Title: Arabidopsis thaliana LEA Probable dehydrin LEA

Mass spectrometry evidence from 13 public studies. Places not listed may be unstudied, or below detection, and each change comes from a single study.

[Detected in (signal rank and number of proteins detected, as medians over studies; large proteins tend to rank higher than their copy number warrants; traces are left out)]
seed [rank 48 of 1400 (3 studies, 39 to 680)]
dry seed [rank 83 of 2800 (1 study)]
seedling [rank 700 of 4400 (6 studies, 70 to 2900)]

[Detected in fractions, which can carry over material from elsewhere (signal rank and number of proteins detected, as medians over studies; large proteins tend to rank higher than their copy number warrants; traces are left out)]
germinating seed, heat-stable proteome [rank 23 of 490 (1 study)]
seed, monosomes [rank 180 of 6300 (1 study)]
seed, heat-stable proteome [rank 39 of 250 (1 study)]
seedling, heat-stable proteome [rank 89 of 650 (1 study)]
seed, polysomes [rank 380 of 5300 (1 study)]
hypocotyl, cytosol [rank 620 of 2900 (1 study)]

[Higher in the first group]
Cvi-0 vs Col-0, imbibed seeds, monosomal fraction [seeds of Arabidopsis thaliana accession Cvi-0 vs seeds of Arabidopsis thaliana accession Col-0]: 3.5-fold (n=3)
Cvi-0 vs Col-0, imbibed seeds, polysomal fraction [seeds of Arabidopsis thaliana accession Cvi-0 vs seeds of Arabidopsis thaliana accession Col-0]: 3.7-fold (n=3)

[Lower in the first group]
48 h vs 26 h after imbibition [seeds of Arabidopsis thaliana Col-0]: 2.1-fold (n=3)
72 h vs 48 h after imbibition [seeds of Arabidopsis thaliana Col-0]: 2.6-fold (n=3)
24 h white light vs 0 h (etiolated) [whole seedlings of Arabidopsis thaliana Col-0 grown 3 days in the dark]: 2.2-fold (n=3)
48 h white light vs 0 h (etiolated) [whole seedlings of Arabidopsis thaliana Col-0 grown 3 days in the dark]: 5.1-fold (n=3)
72 h white light vs 0 h (etiolated) [whole seedlings of Arabidopsis thaliana Col-0 grown 3 days in the dark]: 7.7-fold (n=3)
96 h white light vs 0 h (etiolated) [whole seedlings of Arabidopsis thaliana Col-0 grown 3 days in the dark]: 11-fold (n=3)
heterozygous uS10c deletion vs wild type [3-day-old Arabidopsis thaliana seedlings]: 4.4-fold (n=3)
bpg2 mutant with heterozygous uS10c deletion vs wild type [3-day-old Arabidopsis thaliana seedlings]: 2.9-fold (n=3)
rof1 rof2 double mutant vs wild type, both at 22 °C [rof1 rof2 double mutant Arabidopsis thaliana seedlings vs wild-type Arabidopsis thaliana seedlings]: quantified only in WT control (n=3)
rof2 mutant vs wild type, both after heat acclimation at 37 °C [rof2 mutant Arabidopsis thaliana seedlings vs wild-type Arabidopsis thaliana seedlings]: quantified only in WT heat (n=3)